# CT10168 GH05102p, Drosophila melanogaster

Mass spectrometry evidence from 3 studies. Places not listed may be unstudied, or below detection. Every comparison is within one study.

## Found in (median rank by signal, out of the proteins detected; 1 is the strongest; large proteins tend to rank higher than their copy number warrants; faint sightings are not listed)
prepupa: rank 2200 of 6900 (1 study)
larva: rank 2500 of 5100 (2 studies, 2400 to 2700)

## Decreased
P. entomophila infection (16 h) vs uninfected — dissected guts of adult male Drosophila melanogaster — 1.6x (n=5)
P. entomophila infection (16 h) vs uninfected — dissected guts of adult female Drosophila melanogaster — 3x (n=5)